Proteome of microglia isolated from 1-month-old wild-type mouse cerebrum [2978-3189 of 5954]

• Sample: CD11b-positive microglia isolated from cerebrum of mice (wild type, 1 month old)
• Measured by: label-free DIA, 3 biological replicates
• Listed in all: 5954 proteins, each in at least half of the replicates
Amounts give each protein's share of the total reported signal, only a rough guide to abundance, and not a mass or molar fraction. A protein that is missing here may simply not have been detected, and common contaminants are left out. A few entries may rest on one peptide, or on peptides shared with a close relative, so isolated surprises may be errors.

symbol,accession,name,abundance (ppm),found in
Pdxdc1,Q99K01,Pyridoxal-dependent decarboxylase domain-containing protein 1,30,3/3
Aimp2,Q8R010,Aminoacyl tRNA synthase complex-interacting multifunctional protein 2,30,3/3
Sphk2,Q9JIA7,Sphingosine kinase 2,30,3/3
Casp7,P97864,Caspase-7,30,3/3
Pfkm,P47857,"ATP-dependent 6-phosphofructokinase, muscle type",30,3/3
Adck1,Q9D0L4,AarF domain-containing protein kinase 1,30,3/3
Nudcd2,Q9CQ48,NudC domain-containing protein 2,30,3/3
Gstk1,Q9DCM2,Glutathione S-transferase kappa 1,30,3/3
Appl2,Q8K3G9,DCC-interacting protein 13-beta,30,3/3
Sin3a,Q60520,Paired amphipathic helix protein Sin3a,30,3/3
Vipas39,Q8BGQ1,Spermatogenesis-defective protein 39 homolog,30,3/3
Cbfb,Q08024,Core-binding factor subunit beta,30,3/3
Eloa,Q8CB77,Elongin-A,30,3/3
Slk,O54988,STE20-like serine/threonine-protein kinase,29,3/3
Ubl5,Q9EPV8,Ubiquitin-like protein 5,29,3/3
Aph1a,Q8BVF7,Gamma-secretase subunit APH-1A,29,3/3
Prpf6,Q91YR7,Pre-mRNA-processing factor 6,29,3/3
Fabp7,P51880,"Fatty acid-binding protein, brain",29,3/3
Flii,Q9JJ28,Protein flightless-1 homolog,29,3/3
Ptpn18,Q61152,Tyrosine-protein phosphatase non-receptor type 18,29,3/3
Ifi204,P0DOV2,Interferon-activable protein 204,29,3/3
Ascc2,Q91WR3,Activating signal cointegrator 1 complex subunit 2,29,3/3
Idi1,P58044,Isopentenyl-diphosphate Delta-isomerase 1,29,3/3
Slc30a7,Q9JKN1,Zinc transporter 7,29,3/3
Ccny,Q8BGU5,Cyclin-Y,29,3/3
Mgst1,Q91VS7,Microsomal glutathione S-transferase 1,29,3/3
Opa3,Q505D7,Optic atrophy 3 protein homolog,29,3/3
Hook3,Q8BUK6,Protein Hook homolog 3,29,3/3
Exoc6,Q8R313,Exocyst complex component 6,29,3/3
Tjp2,Q9Z0U1,Tight junction protein 2,29,3/3
Ppp4r1,Q8K2V1,Serine/threonine-protein phosphatase 4 regulatory subunit 1,29,3/3
Me1,P06801,NADP-dependent malic enzyme,29,3/3
Vps13c,Q8BX70,Intermembrane lipid transfer protein VPS13C,29,3/3
Ddx39a,Q8VDW0,ATP-dependent RNA helicase DDX39A,29,3/3
Atg5,Q99J83,Autophagy protein 5,29,3/3
Cdc5l,Q6A068,Cell division cycle 5-like protein,29,3/3
Elmod2,Q8BGF6,ELMO domain-containing protein 2,29,3/3
Mtfr1l,Q9CWE0,Mitochondrial fission regulator 1-like,29,3/3
Bcas2,Q9D287,Pre-mRNA-splicing factor SPF27,29,3/3
Papola,Q61183,Poly(A) polymerase alpha,29,3/3
Guk1,Q64520,Guanylate kinase,29,3/3
Colgalt1,Q8K297,Procollagen galactosyltransferase 1,29,3/3
Mindy2,Q6PDI6,Ubiquitin carboxyl-terminal hydrolase MINDY-2,29,3/3
Ndufa3,Q9CQ91,NADH dehydrogenase [ubiquinone] 1 alpha subcomplex subunit 3,29,3/3
Maip1,Q8BHE8,"m-AAA protease-interacting protein 1, mitochondrial",29,3/3
Sidt2,Q8CIF6,SID1 transmembrane family member 2,29,3/3
Mcrip1,Q3UGS4,Mapk-regulated corepressor-interacting protein 1,29,3/3
Nipsnap1,O55125,Protein NipSnap homolog 1,29,3/3
Wdr81,Q5ND34,WD repeat-containing protein 81,29,3/3
Cox7c,P17665,"Cytochrome c oxidase subunit 7C, mitochondrial",29,3/3
Pik3r5,Q5SW28,Phosphoinositide 3-kinase regulatory subunit 5,29,3/3
Gar1,Q9CY66,H/ACA ribonucleoprotein complex subunit 1,28,3/3
Poldip3,Q8BG81,Polymerase delta-interacting protein 3,28,3/3
Cmtr1,Q9DBC3,Cap-specific mRNA (nucleoside-2'-O-)-methyltransferase 1,28,3/3
Lama3,Q61789,Laminin subunit alpha-3,28,3/3
Nelfa,Q8BG30,Negative elongation factor A,28,3/3
Aldh1l1,Q8R0Y6,Cytosolic 10-formyltetrahydrofolate dehydrogenase,28,3/3
Nop16,Q9CPT5,Nucleolar protein 16,28,3/3
Cdk11b,P24788,Cyclin-dependent kinase 11B,28,3/3
Pik3c3,Q6PF93,Phosphatidylinositol 3-kinase catalytic subunit type 3,28,3/3
Zmat2,Q9CPW7,Zinc finger matrin-type protein 2,28,3/3
Naprt,Q8CC86,Nicotinate phosphoribosyltransferase,28,3/3
Ube4a,E9Q735,Ubiquitin conjugation factor E4 A,28,3/3
Atp2b2,Q9R0K7,Plasma membrane calcium-transporting ATPase 2,28,3/3
Vrk2,Q8BN21,Serine/threonine-protein kinase VRK2,28,3/3
Akap1,O08715,"A-kinase anchor protein 1, mitochondrial",28,3/3
Tax1bp3,Q9DBG9,Tax1-binding protein 3,28,3/3
Cpsf3,Q9QXK7,Cleavage and polyadenylation specificity factor subunit 3,28,3/3
Tprg1l,Q9DBS2,Tumor protein p63-regulated gene 1-like protein,28,3/3
Parp9,Q8CAS9,Protein mono-ADP-ribosyltransferase PARP9,28,3/3
Slc29a1,Q9JIM1,Equilibrative nucleoside transporter 1,28,3/3
Spg21,Q9CQC8,Maspardin,28,3/3
Sart1,Q9Z315,U4/U6.U5 tri-snRNP-associated protein 1,28,3/3
Slc7a7,Q9Z1K8,Y+L amino acid transporter 1,28,3/3
Ppp4c,P97470,Serine/threonine-protein phosphatase 4 catalytic subunit,28,3/3
Anks1a,P59672,Ankyrin repeat and SAM domain-containing protein 1A,28,3/3
Nucb2,P81117,Nucleobindin-2,28,3/3
Fmr1,P35922,Fragile X messenger ribonucleoprotein 1,28,3/3
Mras,O08989,Ras-related protein M-Ras,28,3/3
Rab3gap1,Q80UJ7,Rab3 GTPase-activating protein catalytic subunit,28,3/3
Camk2g,Q923T9,Calcium/calmodulin-dependent protein kinase type II subunit gamma,28,3/3
Glrx5,Q80Y14,"Glutaredoxin-related protein 5, mitochondrial",28,3/3
Mecr,Q9DCS3,"Enoyl-[acyl-carrier-protein] reductase, mitochondrial",28,3/3
Snw1,Q9CSN1,SNW domain-containing protein 1,28,3/3
Jpt1,P97825,Jupiter microtubule associated homolog 1,28,3/3
Sfxn2,Q925N2,Sideroflexin-2,28,3/3
Lrrc40,Q9CRC8,Leucine-rich repeat-containing protein 40,28,3/3
Trappc9,Q3U0M1,Trafficking protein particle complex subunit 9,28,3/3
Tbl2,Q9R099,Transducin beta-like protein 2,28,3/3
Rabif,Q91X96,Guanine nucleotide exchange factor MSS4,28,3/3
Pter,Q60866,N-acetyltaurine hydrolase,28,3/3
Morc3,F7BJB9,MORC family CW-type zinc finger protein 3,28,3/3
Man2b2,O54782,Epididymis-specific alpha-mannosidase,28,3/3
Srrm1,Q52KI8,Serine/arginine repetitive matrix protein 1,28,3/3
Rgs19,Q9CX84,Regulator of G-protein signaling 19,28,3/3
Chkb,O55229,Choline/ethanolamine kinase,28,3/3
Smarcd2,Q99JR8,SWI/SNF-related matrix-associated actin-dependent regulator of chromatin subfamily D member 2,28,3/3
Tubal3,Q3UX10,Tubulin alpha chain-like 3,28,3/3
Gtf2f1,Q3THK3,General transcription factor IIF subunit 1,28,3/3
Chmp1b2,Q9CQD4,Charged multivesicular body protein 1B2,28,3/3
Pcif1,P59114,mRNA (2'-O-methyladenosine-N(6)-)-methyltransferase,28,3/3
Tor3a,Q9ER38,Torsin-3A,28,3/3
Bcas3,Q8CCN5,BCAS3 microtubule associated cell migration factor,28,3/3
Epha2,Q03145,Ephrin type-A receptor 2,27,3/3
Pikfyve,Q9Z1T6,1-phosphatidylinositol 3-phosphate 5-kinase,27,3/3
Ehbp1l1,Q99MS7,EH domain-binding protein 1-like protein 1,27,3/3
Fam107b,Q3TGF2,Protein FAM107B,27,3/3
Prpf40b,Q80W14,Pre-mRNA-processing factor 40 homolog B,27,3/3
Pnpt1,Q8K1R3,"Polyribonucleotide nucleotidyltransferase 1, mitochondrial",27,3/3
Sdcbp,O08992,Syntenin-1,27,3/3
Tsr2,Q8C8T8,Pre-rRNA-processing protein TSR2 homolog,27,3/3
Cfdp1,O88271,Craniofacial development protein 1,27,3/3
Ncbp1,Q3UYV9,Nuclear cap-binding protein subunit 1,27,3/3
Ash2l,Q91X20,Set1/Ash2 histone methyltransferase complex subunit ASH2,27,3/3
Ppie,Q9QZH3,Peptidyl-prolyl cis-trans isomerase E,27,3/3
Pqbp1,Q91VJ5,Polyglutamine-binding protein 1,27,3/3
Tfrc,Q62351,Transferrin receptor protein 1,27,3/3
Mtmr1,Q9Z2C4,Phosphatidylinositol-3-phosphate phosphatase MTMR1,27,3/3
Sh3gl2,Q62420,Endophilin-A1,27,3/3
Bloc1s2,Q9CWG9,Biogenesis of lysosome-related organelles complex 1 subunit 2,27,3/3
Ndufa11,Q9D8B4,NADH dehydrogenase [ubiquinone] 1 alpha subcomplex subunit 11,27,3/3
Ly6c1/Ly6c2,P0CW02,Lymphocyte antigen 6C1,27,2/3
Tes,P47226,Testin,27,3/3
Tmem106b,Q80X71,Transmembrane protein 106B,27,3/3
Fdps,Q920E5,Farnesyl pyrophosphate synthase,27,3/3
Tgfbrap1,Q3UR70,Transforming growth factor-beta receptor-associated protein 1,27,3/3
Grm2,Q14BI2,Metabotropic glutamate receptor 2,27,2/3
Cpsf4,Q8BQZ5,Cleavage and polyadenylation specificity factor subunit 4,27,3/3
Ago2,Q8CJG0,Protein argonaute-2,27,3/3
Rbm22,Q8BHS3,Pre-mRNA-splicing factor RBM22,27,3/3
Erlin1,Q91X78,Erlin-1,27,3/3
Nadk2,Q8C5H8,"NAD kinase 2, mitochondrial",27,3/3
Cnot11,Q9CWN7,CCR4-NOT transcription complex subunit 11,27,3/3
Cast,P51125,Calpastatin,27,3/3
Vkorc1l1,Q6TEK5,Vitamin K epoxide reductase complex subunit 1-like protein 1,27,3/3
Faf1,P54731,FAS-associated factor 1,27,3/3
Poglut1,Q8BYB9,Protein O-glucosyltransferase 1,27,3/3
Ccdc12,Q8R344,Coiled-coil domain-containing protein 12,27,3/3
Bco2,Q99NF1,"Carotenoid-cleaving dioxygenase, mitochondrial",27,3/3
Cox6a1,P43024,"Cytochrome c oxidase subunit 6A1, mitochondrial",27,3/3
Smpd2,O70572,Sphingomyelin phosphodiesterase 2,26,3/3
Pcp4,P63054,Calmodulin regulator protein PCP4,26,3/3
Fnbp1l,Q8K012,Formin-binding protein 1-like,26,3/3
Atg13,Q91YI1,Autophagy-related protein 13,26,3/3
Htt,P42859,Huntingtin,26,3/3
Niban2,Q8R1F1,Protein Niban 2,26,3/3
Ccs,Q9WU84,Copper chaperone for superoxide dismutase,26,3/3
Tmx2,Q9D710,Thioredoxin-related transmembrane protein 2,26,3/3
Plod1,Q9R0E2,"Procollagen-lysine,2-oxoglutarate 5-dioxygenase 1",26,3/3
Ccr5,P51682,C-C chemokine receptor type 5,26,3/3
Sall1,Q9ER74,Sal-like protein 1,26,3/3
Tmsb4x,P20065,Thymosin beta-4,26,3/3
Nherf2,Q9JHL1,Na(+)/H(+) exchange regulatory cofactor NHE-RF2,26,3/3
Stk26,Q99JT2,Serine/threonine-protein kinase 26,26,3/3
Atp9b,P98195,Probable phospholipid-transporting ATPase IIB,26,3/3
Uckl1,Q91YL3,Uridine-cytidine kinase-like 1,26,3/3
Scyl2,Q8CFE4,SCY1-like protein 2,26,3/3
Tab1,Q8CF89,TGF-beta-activated kinase 1 and MAP3K7-binding protein 1,26,3/3
Rptor,Q8K4Q0,Regulatory-associated protein of mTOR,26,3/3
Tpmt,O55060,Thiopurine S-methyltransferase,26,3/3
Trmt2a,Q8BNV1,tRNA (uracil-5-)-methyltransferase homolog A,26,3/3
Rhot2,Q8JZN7,Mitochondrial Rho GTPase 2,26,3/3
Bloc1s1,O55102,Biogenesis of lysosome-related organelles complex 1 subunit 1,26,3/3
Clpp,O88696,"ATP-dependent Clp protease proteolytic subunit, mitochondrial",26,3/3
Itm2c,Q91VK4,Integral membrane protein 2C,26,3/3
Igfbp7,Q61581,Insulin-like growth factor-binding protein 7,26,3/3
Pcyt1a,P49586,Choline-phosphate cytidylyltransferase A,26,3/3
Pgam5,Q8BX10,"Serine/threonine-protein phosphatase PGAM5, mitochondrial",26,3/3
Ogt,Q8CGY8,UDP-N-acetylglucosamine--peptide N-acetylglucosaminyltransferase 110 kDa subunit,26,3/3
Stx6,Q9JKK1,Syntaxin-6,26,3/3
Jagn1,Q5XKN4,Protein jagunal homolog 1,26,3/3
Timmdc1,Q8BUY5,"Complex I assembly factor TIMMDC1, mitochondrial",26,3/3
Dok3,Q9QZK7,Docking protein 3,26,3/3
Prpf3,Q922U1,U4/U6 small nuclear ribonucleoprotein Prp3,26,3/3
Tspan7,Q62283,Tetraspanin-7,26,3/3
Wls,Q6DID7,Protein wntless homolog,26,3/3
Nr3c1,P06537,Glucocorticoid receptor,26,3/3
Crebbp,P45481,Histone lysine acetyltransferase CREBBP,26,3/3
Tubb3,Q9ERD7,Tubulin beta-3 chain,26,3/3
Sf3b4,Q8QZY9,Splicing factor 3B subunit 4,26,3/3
Samsn1,P57725,SAM domain-containing protein SAMSN-1,26,3/3
Usf1,Q61069,Upstream stimulatory factor 1,26,3/3
Clu,Q06890,Clusterin,26,3/3
Fam98a,Q3TJZ6,Protein FAM98A,26,3/3
Man2a2,Q8BRK9,Alpha-mannosidase 2x,26,3/3
Mia3,Q8BI84,Transport and Golgi organization protein 1 homolog,26,3/3
Rab43,Q8CG50,Ras-related protein Rab-43,26,3/3
Clcn3,P51791,H(+)/Cl(-) exchange transporter 3,26,3/3
Prkaca,P05132,cAMP-dependent protein kinase catalytic subunit alpha,25,3/3
Snx30,Q8CE50,Sorting nexin-30,25,3/3
Lmnb2,P21619,Lamin-B2,25,3/3
Csnk1d,Q9DC28,Casein kinase I isoform delta,25,3/3
Rmdn3,Q3UJU9,Regulator of microtubule dynamics protein 3,25,3/3
Wtap,Q9ER69,Pre-mRNA-splicing regulator WTAP,25,3/3
Mfsd1,Q9DC37,Lysosomal dipeptide transporter MFSD1,25,3/3
Tbc1d10a,P58802,TBC1 domain family member 10A,25,3/3
Dtx3l,Q3UIR3,E3 ubiquitin-protein ligase DTX3L,25,3/3
Slc35b2,Q91ZN5,Adenosine 3'-phospho 5'-phosphosulfate transporter 1,25,3/3
Atp2b4,Q6Q477,Plasma membrane calcium-transporting ATPase 4,25,3/3
Fahd2a,Q3TC72,"Oxaloacetate tautomerase Fahd2a, mitochondrial",25,3/3
Creb1,Q01147,Cyclic AMP-responsive element-binding protein 1,25,3/3
Cpsf2,O35218,Cleavage and polyadenylation specificity factor subunit 2,25,3/3
Ghdc,Q99J23,GH3 domain-containing protein,25,3/3
Rnf126,Q91YL2,E3 ubiquitin-protein ligase RNF126,25,3/3
Trappc10,Q3TLI0,Trafficking protein particle complex subunit 10,25,3/3
Hectd1,Q69ZR2,E3 ubiquitin-protein ligase HECTD1,25,3/3
Nelfb,Q8C4Y3,Negative elongation factor B,25,3/3
Atg4b,Q8BGE6,Cysteine protease ATG4B,25,3/3
Timm23,Q9WTQ8,Mitochondrial import inner membrane translocase subunit Tim23,25,3/3
Exosc6,Q8BTW3,Exosome complex component MTR3,25,3/3
Rpa2,Q62193,Replication protein A 32 kDa subunit,25,3/3
Urm1,Q9D2P4,Ubiquitin-related modifier 1,25,3/3